Title: Escherichia coli phoP, Transcriptional regulatory protein PhoP

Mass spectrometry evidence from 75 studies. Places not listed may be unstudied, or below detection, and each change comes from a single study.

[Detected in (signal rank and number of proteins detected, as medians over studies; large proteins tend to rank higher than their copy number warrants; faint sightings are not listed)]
cultured cells (Escherichia coli with Piromyces finnis) — no. 230 of 1600 (1 study)
biofilm — no. 450 of 2100 (2 studies, 400 to 500)
cultured cells — no. 440 of 1600 (67 studies, middle half 330 to 580)
adhered cells — no. 380 of 1000 (1 study)
cultured cells (Escherichia coli with Eggerthella lenta) — no. 530 of 1300 (1 study)
cultured cells (Escherichia coli with Escherichia phage hildybeyeler) — no. 770 of 2400 (1 study)
cultured cells (Escherichia coli with Escherichia virus T7) — no. 1200 of 2700 (1 study)

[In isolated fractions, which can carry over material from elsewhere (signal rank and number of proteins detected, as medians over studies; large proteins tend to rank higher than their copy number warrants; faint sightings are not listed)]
cultured cells, insoluble fraction — no. 230 of 2100 (1 study)
cultured cells, soluble fraction — no. 280 of 2100 (1 study)
cultured cells, protein aggregates — no. 650 of 2400 (1 study)

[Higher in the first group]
Escherichia coli MG1655 cells grown in LB; dnaKJ deletion vs wild type: 1.8-fold (n=2)
Escherichia coli MG1655 cells grown in LB; dnaKJ and lon deletion vs wild type: 2.4-fold (n=2)
Escherichia coli K-12 MG1655 cells grown in Gutnick minimal medium and nitrogen-starved for 24 h; hfq deletion vs wild type: 1.3-fold (n=3)
engineered formatotrophic Escherichia coli K4 strains; K4M* strain vs K4e parental strain: 1.6-fold (n=3)
engineered formatotrophic Escherichia coli K4 strains; evolved K4Me1 vs K4e parental strain: 1.9-fold (n=3)
engineered formatotrophic Escherichia coli K4 strains; evolved K4Me2 vs K4e parental strain: 2.3-fold (n=3)
human SNU-C5 colorectal cancer cells; EPEC-1 TirAA infection (2 h) vs uninfected: 32-fold (n=2)

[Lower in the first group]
Escherichia coli W3110 Δrha cells carrying a rhamnose-inducible expression vector, grown in LB; periplasmic hGH production (DsbA signal peptide) vs empty vector: 4-fold (n=3)
Escherichia coli W3110 Δrha cells carrying a rhamnose-inducible expression vector, grown in LB; periplasmic hGH production (OmpA signal peptide) vs empty vector: 1.8-fold (n=3)
uropathogenic Escherichia coli CFT073 cells grown in MOPS glucose minimal medium; aerobic vs anaerobic growth, wild type: 1.5-fold (n=3)
Escherichia coli K-12 cells growing in LB; 90 min outgrowth vs stationary phase (0 min): 2-fold (n=2)
extraintestinal pathogenic Escherichia coli strain UTI89 grown in LB to mid-log phase; miaA deletion vs wild type: 1.7-fold (n=3)
Escherichia coli ATCC 25922 grown to early stationary phase in Mueller-Hinton broth; nitroxoline-resistant mutant M1 vs wild type: 1.6-fold (n=4)
Escherichia coli ATCC 25922 grown to early stationary phase in Mueller-Hinton broth; nitroxoline-resistant mutant M10 vs wild type: 2-fold (n=4)
Escherichia coli BW25113 cells grown in M9 minimal medium; glucose plus casamino acids vs glucose only, wild type: 1.5-fold (n=3)
Escherichia coli BW25113 cells grown in Mueller Hinton broth, exponential phase; tolC ybjP double deletion vs wild type, exponential phase: 1.6-fold (n=3)

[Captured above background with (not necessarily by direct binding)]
anti-FLAG pull-downs from Escherichia coli K12 lysate with TEV elution; RpoB-SPA pull-down vs untagged K12 mock pull-down: 5.4-fold (n=3, technical repeats)

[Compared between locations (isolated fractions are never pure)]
Escherichia coli cultured cells; outer membrane vesicles vs parent whole bacteria: 2-fold lower (n=3)